**PS 42:9**

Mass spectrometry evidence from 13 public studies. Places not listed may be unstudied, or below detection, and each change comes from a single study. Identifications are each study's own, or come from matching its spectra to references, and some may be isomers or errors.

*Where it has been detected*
brain (Mus musculus)  3 studies
retina (Mus musculus)  3 studies
skeletal muscle (Mus musculus)  2 studies
sciatic nerve (Mus musculus)  2 studies
liver (Mus musculus)  2 studies
BT-549 cells (Homo sapiens)  1 study
MIA PaCa-2 cells (Homo sapiens)  1 study
adrenal gland (Mus musculus)  1 study
ear skin (Mus musculus)  1 study
eye (Mus musculus)  1 study
small intestine (Mus musculus)  1 study
testis (Mus musculus)  1 study
white adipose tissue (Mus musculus)  1 study
kidney (Mus musculus)  1 study
blood plasma (Mus musculus)  1 study
epididymal adipose tissue (Mus musculus)  1 study
cerebral cortex (Mus musculus)  1 study
lung (Mus musculus)  1 study
lung (Mus musculus with Mycobacterium tuberculosis)  1 study
spinal cord (Mus musculus)  1 study
liver tumor (Mus musculus)  1 study

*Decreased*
Fads2 knockout vs wild type, in brain of 8-10 week old male C57BL/6J mice: 2.1× (n=3)
Cre-positive (Myrf loss) vs Cre-negative, 18 weeks after tamoxifen, in brain of Plp1-iCKO-Myrf mice: 1.8× (n=6)
Cre-positive (Myrf loss) vs Cre-negative, 24 weeks after tamoxifen, in brain of Plp1-iCKO-Myrf mice: 1.6× (n=4)
Cre-positive (Myrf loss) vs Cre-negative, 18 weeks after tamoxifen, in spinal cord of Plp1-iCKO-Myrf mice: 1.9× (n=8)